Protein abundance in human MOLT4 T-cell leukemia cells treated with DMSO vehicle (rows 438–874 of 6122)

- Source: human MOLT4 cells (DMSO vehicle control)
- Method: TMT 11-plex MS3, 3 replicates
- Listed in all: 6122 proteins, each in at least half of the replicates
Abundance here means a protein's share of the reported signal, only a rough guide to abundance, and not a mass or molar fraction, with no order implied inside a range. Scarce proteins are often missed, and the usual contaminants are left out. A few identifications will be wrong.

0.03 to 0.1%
- ABCF1
- ACACA
- ACAT1
- ACO2
- ACOT7
- ACTR3
- ADAR
- AHSA1
- AKR1A1
- ANXA11
- ANXA2/ANXA2P2
- AP2B1
- ARCN1
- ARPC2
- ATAD3A
- ATP2A2
- ATP5PO
- ATP6V1A
- B4DLN1 – Mitochondrial dicarboxylate carrier
- BAZ1B
- BLMH
- BUB3
- CAPG
- CAPRIN1
- CAPZA1
- CAPZB
- CBX5
- CDC37
- CDC5L
- CNDP2
- CNOT1
- COPB1
- COPB2
- COX5B
- CS
- CTNNBL1
- CYCS
- CYFIP2
- CYRIB
- DCTN1
- DCTN2
- DDAH2
- DDOST
- DDX19A/DDX19B
- DDX23
- DDX24
- DECR1
- DKC1
- DNAJC8
- DNAJC9
- DNM2
- DNMT1
- DNTT
- DOCK2
- DPP3
- EEF1D
- EIF2S1
- EIF2S2
- EIF3C/EIF3CL
- EIF4H
- EIF5A/EIF5AL1/EIF5A2
- ELAVL1
- ENO2
- ERAP2
- ERP29
- ESYT1
- ESYT2
- ETFA
- FANCI
- FNBP1
- FUS
- G6PD
- GATD3
- GFPT1
- GLO1
- GLRX3
- GNAI2
- GNB1
- GSPT1/GSPT2
- GSTM1
- HARS1
- HELLS
- HK1
- HK2
- HMGA1
- HMGCS1
- HNRNPA3
- HTATSF1
- HUWE1
- KHDRBS1
- KIF11
- KIF5B
- LETM1
- LIG1
- LMNB2
- LRRC47
- LRRC59
- LZTFL1
- MARS1
- MSH2
- MT-CO2
- MTA2
- MTDH
- MTPN
- NAMPT
- NAT10
- NCAPD2
- NOP2
- NSUN2
- NUP205
- NUP210
- OXCT1
- OXSR1
- PCBP1
- PDIA6
- PDS5B
- PFDN5
- PFKM
- PGM1
- PGM2
- PNP
- POLD1
- PPIB
- PRDX5
- PRKCSH
- PRPF19
- PRPF6
- PRPS2
- PSMA2
- PSMA6
- PSMA7
- PSMB7
- PSMC1
- PSMC5
- PSMD12
- PSME3
- PSPC1
- RAB10
- RAB11B
- RAD23B
- RANGAP1
- RARS1
- RBM12
- RBM14
- RBM39
- RECQL
- RFC1
- RFC4
- RIF1
- RPA1
- RPL15
- RPL19
- RPL21
- RPL26/RPL26L1
- RPL27A
- RPL32
- RPL34
- RPL35A
- RPL36A
- RPS15A
- RPS18
- RPS20
- RRM2
- RSL1D1
- RTF1
- SAE1
- SARNP
- SCP2
- SEPTIN2
- SEPTIN7
- SF1
- SF3A2
- SF3A3
- SLC25A3
- SMARCA4
- SMU1
- SNRNP70
- SNRPA1
- SNRPD3
- SON
- SRP72
- SRP9
- SRRM1
- SRSF5
- SRSF6
- SRSF9
- STAG2
- STAT3
- STAT5A
- STRAP
- SYNE2
- TCEA1
- TCERG1
- THRAP3
- TPD52
- TPT1
- TPX2
- TXNRD1
- U2AF2
- UBA2
- UBE2L3/UBE2L5
- UBTF
- UGGT1
- UGP2
- UHRF1
- UQCRC2
- USP14
- VAPA
- VARS1
- VAT1
- VDAC2
- VDAC3
- VPS35
- XRN2
- YWHAH

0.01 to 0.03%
- ABCF2
- ACADM
- ACTL6A
- ACTR1A
- ACTR2
- ADSL
- ADSS2
- AGK
- AIFM1
- AIP
- ALDH18A1
- ALDH9A1
- ALYREF
- ANXA7
- AP2A1
- ARHGDIA
- ARHGEF2
- ATP1A1
- ATP5IF1
- ATP5PB
- ATXN2L
- BCAP31
- BCAT1
- BCLAF1
- C9orf78
- CALU
- CAPN1
- CARS1
- CAT
- CD2AP
- CD38
- CDK1
- CDK2
- CHCHD3
- CHMP4B
- CHORDC1
- CMPK1
- COPG1
- COTL1
- COX4I1
- COX5A
- CPNE3
- CPSF6
- CPSF7
- CRABP1
- CRKL
- CUL3
- CUL4B
- DBI
- DBN1
- DDX39B
- DDX42
- DDX6
- DLST
- DNAJA2
- DNAJB1
- DNAJC7
- DRG1
- DTYMK
- DYNLL1
- ECHS1
- EDC4
- EIF2AK2
- EIF3E
- EIF3F
- EIF3I
- EIF3J
- EIF4B
- EIF4E
- ERAP1
- ERH
- ETF1
- EVL
- EWSR1
- FAF1
- FAM162A
- FDFT1
- FDPS
- FERMT3
- FKBP3
- FLII
- FMNL1
- GALNT2
- GLUD1/GLUD2
- GMFG
- GNPDA1
- GRAP2
- GSS
- H1-10
- HADHB
- HAT1
- HDAC1
- HDGFL2
- HMGB3
- HMGN5
- HSD17B10
- IDH1
- IPO7
- KDM3B
- KIF15
- KIFC1
- KPNA2
- LCK
- LGALS3BP
- LUC7L3
- MAGOHB/MAGOH
- MARCKSL1
- MAT2B
- ME2
- MIF
- MTHFD1L
- MTREX
- MYBBP1A
- MYO18A
- MYO1G
- NAA10
- NAA50
- NARS1
- NCKAP1L
- NDUFS1
- NHERF1
- NMT1
- NRDC
- NSD2
- NSF
- NUCB2
- NUP133
- NUP50
- NUP62
- NUP98
- OPA1
- OTUB1
- P4HA1
- PABPN1
- PACSIN2
- PCM1
- PCMT1
- PDCD11
- PDCD5
- PDHB
- PFAS
- PFKL
- PGLS
- PHPT1
- PITPNB
- POLR2A
- POLR2B
- PPID
- PPM1G
- PREP
- PRMT5
- PSAP
- PSAT1
- PSMA4
- PSMA5
- PSMD14
- PSMD4
- PSMD6
- PSMD7
- PTPN1
- PTPRC
- PYGB
- QARS1
- RAB6A
- RAD50
- RBM28
- RBM4
- RCC1
- RNASEH2A
- RNASEH2B
- RPL27
- RPL35
- RPN2
- RPRD1B
- RPS14
- SACM1L
- SAR1A
- SARS1
- SART1
- SART3
- SEC22B
- SEC31A
- SEPTIN1
- SEPTIN11
- SGTA
- SH3KBP1
- SIN3A
- SMARCC1
- SMARCC2
- SNRPB/SNRPN
- SNRPC
- SNU13
- SNX1
- SRP54
- STAT1
- STK26
- STOML2
- SUCLG2
- SUGT1
- THYN1
- TIMM44
- TMSB4X
- TNPO1
- TNPO3
- TOMM70
- TP53BP1
- TPD52L2
- TRAP1
- TRB/TRBC1/TRBC2
- U2AF1/U2AF1L4
- U2SURP
- UBAP2L
- UBE2O
- UBE2V2
- USO1
- USP5
- VBP1
- VRK1
- XPO5
- YBX1
- YLPM1
- ZC3H11A